**yobH (Uncharacterized protein YobH), Escherichia coli**

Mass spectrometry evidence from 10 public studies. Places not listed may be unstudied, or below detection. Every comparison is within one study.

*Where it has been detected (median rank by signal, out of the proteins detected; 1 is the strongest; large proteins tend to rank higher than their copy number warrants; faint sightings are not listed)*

* biofilm | no. 1400 of 2400 (1 study)
* cultured cells | no. 1400 of 2300 (6 studies, 1100 to 1700)

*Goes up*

* Escherichia coli BW25113 cultures carrying the pMW118 vector | CP4-57 prophage deletion vs wild type, both with pMW118 vector | 1.5-fold (n=3)
* Escherichia coli BW25113 cultures carrying the pMW118 vector | ssrA deletion vs wild type, both with pMW118 vector | 1.5-fold (n=3)
* uropathogenic Escherichia coli CFT073 cells grown in MOPS glucose minimal medium | aerobic vs anaerobic growth, wild type | 3.5-fold (n=3)
* Escherichia coli ATCC 25922 grown to early stationary phase in Mueller-Hinton broth | nitroxoline-resistant mutant M10 vs wild type | 3-fold (n=4)

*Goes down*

* soluble fraction of E. coli delta metC cells grown in minimal medium to stationary phase | Resc4 expression vs natural metC expression | 1.9-fold (n=3)